== Ebna1bp2 (EBNA1 binding protein 2), Rattus norvegicus ==

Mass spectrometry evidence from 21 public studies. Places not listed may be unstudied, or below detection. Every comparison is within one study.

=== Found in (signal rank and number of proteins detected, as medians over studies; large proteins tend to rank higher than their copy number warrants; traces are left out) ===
• R28 cells [rank 250 of 4200 (1 study)]
• heart primordium [rank 960 of 7200 (1 study)]
• INS-1 cells [rank 1100 of 5000 (1 study)]
• primitive heart tube [rank 1600 of 7100 (1 study)]
• RCS cells [rank 1500 of 3400 (1 study)]
• atrial cardiomyocytes [rank 2600 of 4400 (1 study)]
• INS-1E cells [rank 3200 of 6300 (2 studies, 1700 to 4600)]
• neurointermediate lobe of pituitary [rank 3500 of 7400 (2 studies, 2400 to 4700)]
• PC12 cells [rank 2500 of 3600 (1 study)]
• cardiomyocytes [rank 3000 of 4700 (2 studies, 2500 to 3500)]
• bone marrow mesenchymal stromal cells [rank 3800 of 7300 (1 study)]
• kidney [rank 3900 of 7600 (2 studies, 2900 to 5000)]
• kidney tubules [rank 3800 of 5900 (1 study)]
• glomerulus [rank 4000 of 6200 (1 study)]
• heart [rank 4300 of 6700 (1 study)]

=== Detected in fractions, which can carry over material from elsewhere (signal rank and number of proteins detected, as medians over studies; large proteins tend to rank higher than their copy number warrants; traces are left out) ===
• L6 myoblasts, membranes [rank 740 of 6200 (1 study)]
• INS-1E cells, nucleus [rank 1100 of 9300 (1 study)]

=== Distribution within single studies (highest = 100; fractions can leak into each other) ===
• fractions of INS-1E cells: nucleus 100, membranes 9, whole 9, cytoplasm 2

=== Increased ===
• bile acid diet (1% w/w, 10 days) vs control diet — colonic epithelial cells isolated from male Wistar Munich rats — 1.3× (n=5)
• 24 h after oleic acid vs before treatment — lung tissue of rats — 1.5× (n=3)
• Tbx18 transduction vs GFP transduction — neonatal rat ventricular myocytes in culture — 1.4× (n=5)

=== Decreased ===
• 3 days of differentiation vs undifferentiated myoblasts — membrane-enriched fraction of rat L6 myoblast cell line differentiated into myotubes — 1.8× (n=3)
• 7-day myotubes vs undifferentiated myoblasts — membrane-enriched fraction of rat L6 myoblast cell line differentiated into myotubes — 1.7× (n=3)

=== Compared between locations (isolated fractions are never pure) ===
• cytoplasm vs total lysate — Rattus norvegicus INS-1E cells — 6× lower (n=3)
• nucleus vs total lysate — Rattus norvegicus INS-1E cells — 11× higher (n=3)